Hippocampal proteome of type 2 diabetic versus healthy mice

This compares hippocampi from type 2 diabetic mice given DMSO vehicle with those from healthy control mice. Diabetic encephalopathy, marked by cognitive impairment, is a complication of long-standing diabetes. Proteins were measured by label-free data-independent mass spectrometry.

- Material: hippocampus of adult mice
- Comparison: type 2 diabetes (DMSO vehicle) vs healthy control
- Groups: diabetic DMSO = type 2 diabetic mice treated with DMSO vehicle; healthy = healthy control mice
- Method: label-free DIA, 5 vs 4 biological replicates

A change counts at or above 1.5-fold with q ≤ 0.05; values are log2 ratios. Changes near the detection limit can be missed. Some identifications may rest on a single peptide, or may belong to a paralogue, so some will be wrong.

Of 3902 proteins compared, 86 were higher and 52 lower in “diabetic DMSO” than in “healthy”.

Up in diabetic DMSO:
- Cpsf7  +2.8, q=0.004
- Adgrl2  +2.4, q=0.03
- Lss  +1.9, q=0.03
- Atcay  +1.8, q=0.001
- Dock7  +1.8, q=0.02
- Hmgcs2  +1.7, q=0.001
- Pds5b  +1.7, q=0.02
- Ube2g1  +1.6, q=0.006
- Rbm3  +1.5, q=0.001
- Exd2  +1.5, q=0.04
- Serpine2  +1.4, q=0.03
- Zc3h4  +1.4, q=0.02
- Fgf1  +1.3, q=0.02
- Spag7  +1.3, q=0.03
- Agtpbp1  +1.2, q=0.006
- Dhodh  +1.2, q=0.02
- Tpr  +1.2, q=0.006
- Cutc  +1.2, q=0.05
- Fam241b  +1.2, q=0.04
- Snx32  +1.2, q=0.006
- Pars2  +1.2, q=0.02
- Polr2i  +1.2, q=0.02
- Ppif  +1.2, q=0.01
- Icoslg  +1.2, q=0.006
- Clip3  +1.1, q=0.02
- Hmga1  +1.1, q=0.01
- Ech1  +1.1, q=0.007
- Rgs12  +1.0, q=0.04
- Ccdc43  +1.0, q=0.05
- Nudt18  +1.0, q=0.01
- Gfod1  +1.0, q=0.02
- Fez1  +1.0, q=0.02
- Ralgapb  +0.9, q=0.03
- Serpini1  +0.9, q=0.01
- Fundc2  +0.9, q=0.02
- Slc39a10  +0.9, q=0.03
- Glmn  +0.9, q=0.04
- Ampd3  +0.9, q=0.02
- Nucb1  +0.9, q=0.02
- Nudt9  +0.9, q=0.008
- Tpbg  +0.9, q=0.01
- Cpne7  +0.8, q=0.006
- Gaa  +0.8, q=0.002
- Grik2  +0.8, q=0.02
- Ptms  +0.8, q=0.03
- Rab3ip  +0.8, q=0.05
- Sel1l  +0.8, q=0.008
- Arl15  +0.8, q=0.05
- Dctn6  +0.8, q=0.03
- Tsnax  +0.8, q=0.005
- Fip1l1  +0.8, q=0.05
- Clip1  +0.8, q=0.02
- Btf3l4  +0.7, q=0.04
- Sh3bgrl  +0.7, q=0.004
- Fxyd1  +0.7, q=0.02
- Prodh  +0.7, q=0.05
- Mri1  +0.7, q=0.006
- Selenom  +0.7, q=0.02
- Arvcf  +0.7, q=0.04
- Ngly1  +0.7, q=0.01
- Acin1  +0.7, q=0.02
- Fbxo6  +0.6, q=0.04
- Adck1  +0.6, q=0.05
- Srsf5  +0.6, q=0.02
- Rbm17  +0.6, q=0.05
- Pnck  +0.6, q=0.04
- Csnk1g1  +0.6, q=0.04
- Eif4g3  +0.6, q=0.004
- Tsn  +0.6, q=0.004
- Pcyt2  +0.6, q=0.04
- Tprkb  +0.6, q=0.03

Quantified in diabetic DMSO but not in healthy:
- Bcap29  5/5 replicates
- Uba52  5/5 replicates
- Ppig  5/5 replicates
- Rpl37  5/5 replicates
- Aig1  4/5 replicates
- Bud31  4/5 replicates
- Aftph  4/5 replicates
- Cnnm2  5/5 replicates
- Ppp3cc  4/5 replicates
- Agt  5/5 replicates
- Slc25a29  5/5 replicates
- Washc2  4/5 replicates
- Dtnb  5/5 replicates
- Emcn  4/5 replicates
- Lemd3  4/5 replicates

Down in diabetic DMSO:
- Mal  -3.4, q=0.04
- Lmbrd1  -2.4, q=0.01
- Arhgap5  -2.0, q=0.02
- Capzb  -1.9, q=0.03
- Cryab  -1.6, q=0.002
- Commd4  -1.5, q=0.01
- Serpinb1a  -1.5, q=0.006
- Atp5mj  -1.4, q=0.02
- Cat  -1.3, q=0.02
- Clec2l  -1.3, q=0.003
- Rnasek  -1.3, q=0.04
- Prps2  -1.3, q=0.03
- Hccs  -1.1, q=0.02
- Slc38a3  -1.1, q=0.04
- Commd10  -1.1, q=0.04
- Fn3k  -1.1, q=0.04
- Rundc3a  -1.1, q=0.03
- Prkaa2  -1.0, q=0.01
- Nisch  -1.0, q=0.03
- Chm  -0.9, q=0.03
- Rpl37a  -0.9, q=0.02
- Cacng2  -0.8, q=0.02
- Rpl35a  -0.8, q=0.008
- Lynx1  -0.8, q=0.009
- Arhgef2  -0.8, q=0.03
- Mpc2  -0.8, q=0.03
- Kctd16  -0.8, q=0.002
- Ptrhd1  -0.8, q=0.04
- Cd38  -0.8, q=0.01
- Lman2  -0.8, q=0.04
- Sdc3  -0.8, q=0.02
- Hint3  -0.8, q=0.04
- Tjp2  -0.8, q=0.02
- Cd82  -0.7, q=0.01
- Cox7a2l  -0.7, q=0.02
- Rap1b  -0.7, q=0.005
- Prmt1  -0.7, q=0.006
- Rnpep  -0.7, q=0.02
- Itm2b  -0.7, q=0.02
- Tusc3  -0.7, q=0.02
- Xpo7  -0.6, q=0.004
- Snrpc  -0.6, q=0.04
- Pdxk  -0.6, q=0.002
- Sec22b  -0.6, q=0.04
- Ptdss1  -0.6, q=0.04
- Pdia4  -0.6, q=0.02
- Psma3  -0.6, q=0.009
- Gad1  -0.6, q=0.05
- Slc7a10  -0.6, q=0.03
- mt-Nd3  -0.6, q=0.05
- S1pr1  -0.6, q=0.04
- Gng5  -0.6, q=0.02

Mitochondrial HMG-CoA synthase 2, the rate-limiting enzyme of ketone body synthesis, is higher in diabetic hippocampus (3.3x), as is lanosterol synthase of the cholesterol pathway. Catalase and the AMP-activated kinase subunit PRKAA2 are lower, and so is the myelin protein MAL, which drops steeply.